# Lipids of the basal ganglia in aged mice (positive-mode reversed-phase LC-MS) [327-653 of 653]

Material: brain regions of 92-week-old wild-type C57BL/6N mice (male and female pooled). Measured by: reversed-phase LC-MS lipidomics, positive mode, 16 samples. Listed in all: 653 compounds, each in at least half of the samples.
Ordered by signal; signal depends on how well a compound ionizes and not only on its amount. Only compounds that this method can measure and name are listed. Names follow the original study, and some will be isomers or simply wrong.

  PI-Cer d38:4;O
  DG 22:0_18:1
  LPE O-16:1 or LPE P-16:0
  PC 14:0_16:1
  PE O-35:2 or PE P-35:1
  PE P-18:0_24:5 or PE O-18:1_24:5
  PC 32:2
  SHexCer 18:1;O2/20:0;O
  Cer 40:1;O2
  SM 18:2;O2/16:0
  DG 16:0_20:3
  PC 14:0_20:4
  DG 18:1_24:1
  Sphinganine
  PC 22:1_18:2
  PC 41:6
  PS 42:1
  TG 16:0_22:6_22:6
  Cer 18:1;O2/21:0
  PE 42:9
  SM 18:2;O2/20:0
  PC 34:3
  PC 16:0_22:0
  PE 40:3
  HexCer 18:0;O2/22:1
  Cer 18:2;O2/21:0
  HexCer 19:2;O2/24:0
  TG 16:0_18:0_20:4
  PC 43:5
  TG O-56:13
  PE 37:1
  LPC 15:0
  SHexCer 18:1;O2/22:1;O
  HexCer 18:0;O2/23:0
  HexCer 18:1;O2/19:0
  TG 16:0_18:1_18:2
  TG 14:0_16:0_18:1
  TG 16:0_18:1_20:4
  TG 16:0_16:1_18:1
  PS 42:10
  PE P-18:1_24:1 or PE O-18:2_24:1
  SHexCer 18:1;O2/18:0;O
  SHexCer 18:1;O2/23:1
  DG 24:0_18:1
  PC 36:0
  Cer 37:1;O2
  PE P-39:1 or PE O-39:2
  PC P-34:2 or PC O-34:3
  PC 60:6
  TG 18:0_18:1_18:2
  PS 41:1
  PC 39:4
  SM 32:1;O2
  HexCer 18:0;O2/18:0
  PC 14:0_14:0
  DG 32:1
  PC 37:5
  PC 44:7
  SM 41:2;O2
  DG 18:1_22:4
  PC 24:0_20:4
  LPC 18:2
  DG 17:0_20:4
  PC 32:0
  TG 16:0_22:4_22:6
  CE 22:6
  PE 42:5
  PC 52:4
  PC 44:8
  SM 36:3;O2
  PC 32:3
  PC 41:7
  Sphingosine 20:1
  PC 14:0_22:6
  PE O-34:0
  PC 54:5
  TG 16:0_16:0_20:4
  DG 20:0_20:4
  CAR 20:1
  LPC 20:0
  PI 40:4
  TG 16:0_20:4_22:6
  PC 43:2
  TG 18:0_18:1_22:6
  CAR 12:0
  SM 44:2;O2
  PE O-36:4 or PE P-36:3
  PC 56:6
  PC 16:0_24:0
  PE 22:0_18:1
  PS 38:6
  SHexCer 18:0;O2/24:1
  HexCer 18:0;O2/20:0
  PE 38:7
  LPC 16:1
  TG 18:0_18:1_20:4
  DG 17:0_18:1
  PE 36:5
  SM 34:1;O3
  BMP 18:1_22:6
  TG 56:5
  PI 37:4
  PC O-30:7 or PC P-30:6
  PC O-55:6 or PC P-55:5
  PC 37:6
  PC 15:0_20:4
  SM 42:4;O2
  PC 41:3
  Cer 18:1;O2/24:0
  CAR 18:2
  PC 46:10
  PC 24:1_18:2
  TG 16:0_18:1_22:0
  PC O-39:2 or PC P-39:1
  PC 44:2
  PC 15:0_18:2
  TG 56:0
  SHexCer d36:2
  PE 36:0
  PI-Cer d40:0;O
  PE 44:11
  PC 42:4
  Cer 18:1;O2/22:0
  TG 15:0_18:2_18:2
  PC 35:4
  LPE 16:1
  LPE 17:0
  PE O-32:0
  PC 28:4_28:4
  PG 38:5
  PI 40:7
  PC 37:4
  PG 38:6
  PS 42:4
  LPC 24:0
  PC 24:0_18:2
  PS 42:6
  HexCer 18:1;O2/26:0
  SM 40:4;O3
  SM 18:0;O2/23:0
  PC 43:4
  TG 18:0_18:0_22:6
  PC 60:7
  SM 33:1;O2
  PC 35:3
  TG 18:0_18:0_20:4
  PC O-36:6 or PC P-36:5
  PC 43:1
  CAR 22:6
  PC 29:0
  PC 39:7
  PC 52:6
  PS 36:3
  LPC 22:0
  DG 23:0_18:1
  TG 46:1
  TG 14:0_16:0_18:2
  PE O-39:1 or PE P-39:0
  TG 18:1_18:1_22:6
  PC 58:12
  TG 18:1_18:1_18:2
  SHexCer 18:1;O2/26:1
  PC 54:7
  PI 38:1
  TG 16:0_17:0_18:0
  LPC 22:4
  PC 37:3
  PI 36:2
  BMP 20:4_20:4
  PC 17:1_18:2
  TG 44:0
  PE 46:10
  LPC 20:1
  PS 34:2
  CAR 20:0
  HexCer 17:1;O3/24:0;O
  LPE 20:0
  PE 41:7
  LPC 22:1
  CE 20:4
  PC O-40:5 or PC P-40:4
  PC 58:10
  HexCer d46:4
  SHexCer 18:0;O2/24:0
  PI 38:3
  LPC 19:0
  HexCer 41:2;O2
  LPC 24:1
  PC 56:10
  PC 37:7
  PS 39:6
  LPE 24:4
  Cer 18:0;O2/24:1
  DG 34:2
  CAR 17:0
  LPC O-16:1
  LPE 20:3
  PC O-38:0
  TG 14:0_15:0_16:0
  PC 16:0_9:0;CHO
  PC 42:0
  PC 52:5
  TG 16:0_18:1_22:5
  TG 16:0_18:2_22:6
  TG 49:1
  TG 58:1
  CAR 14:1
  TG 18:1_18:1_22:0
  PI 40:8
  Cer 18:1;O2/24:3
  PC 17:0
  Cer 18:0;O2/22:0
  LPC 24:6
  TG 16:0_18:2_20:5
  PC 44:1
  TG 16:0_18:1_22:4
  LPC 14:0
  PC 56:7
  PC 44:9
  SHexCer 18:1;O2/16:0
  TG 18:1_20:4_22:6
  TG 15:0_16:0_18:2
  TG 18:0_22:6_22:6
  PE 46:12
  TG 16:0_17:0_18:1
  LPE 22:1
  LPE 18:2
  TG 46:2
  PC 56:4
  PC 44:6
  TG 53:1
  TG 18:0_20:4_20:4
  PE O-36:0
  TG 14:0_16:1_20:4
  TG 18:1_18:2_22:6
  LPC O-18:2
  TG 18:1_18:2_18:2
  TG 16:0_18:2_18:2
  LPC 23:0
  HexCer d44:2
  LPC 20:3/0:0
  PC O-29:6 or PC P-29:5
  PC 60:12
  TG 18:0_18:1_20:3
  PC 35:5
  DG 16:0_22:6
  LPE 24:6
  TG 42:0
  CAR 15:2
  PI 36:5
  PS 44:9
  PC O-38:1
  TG 44:1
  Sphinganine 20:0
  CAR 22:4
  LPE 20:2
  DG 18:1_26:1
  LPC O-18:1
  PC 26:1_20:4
  PC 40:8
  Cer 20:1;O2/24:1
  TG 47:0
  PC P-36:5 or PC O-36:6
  PS 24:0_18:1
  PE 23:1
  PC 45:5
  CL 34:1_36:2
  PC O-25:6 or PC P-25:5
  TG 18:1_18:1_24:0
  PC O-31:6 or PC P-31:5
  LPE 24:5
  PC 46:7
  Cer 18:2;O2/24:0
  PC 45:7
  Sphinganine 24:0
  TG 18:1_18:1_22:4
  TG 18:1_22:6_22:6
  PC O-35:7 or PC P-35:6
  LPC O-18:0
  TG 56:4
  PC 22:0_20:3
  PS 42:5
  CE 18:4
  TG 16:0_18:2_20:4
  CAR 10:0
  PC 43:6
  TG 16:0_18:2_18:3
  TG 8:0_12:0_12:0
  LPE 22:3
  PC 46:12
  TG 18:1_18:2_18:3
  TG 40:0
  TG 48:3
  CE 18:1
  LPC 26:1
  TG 52:5
  PC O-42:2 or PC P-42:1
  PC 41:0
  TG 18:1_18:2_22:0
  Cer 18:0;O2/23:0
  LPE 26:6
  PC O-44:5 or PC P-44:4
  PE P-18:0_22:0 or PE O-18:1_22:0
  TG 15:0_16:1_18:2
  Cer 18:0;O2/24:0
  DG 18:2_18:2
  TG 17:0_18:1_18:1
  Sphinganine 25:0
  Cer 18:1;O2/26:0
  TG 58:4
  LPE 22:2
  PE O-38:0
  PC 58:11
  LPC 20:2
  PC 43:0
  TG 44:2
  TG 42:1
  TG 50:3
  TG 18:0_18:1_20:1
  TG 51:3
  CL 32:0_36:2
  HexCer 18:0;O2/26:1
  CE 20:5
  PC 40:4
  LPE 21:0
  TG 40:1
  CE 18:2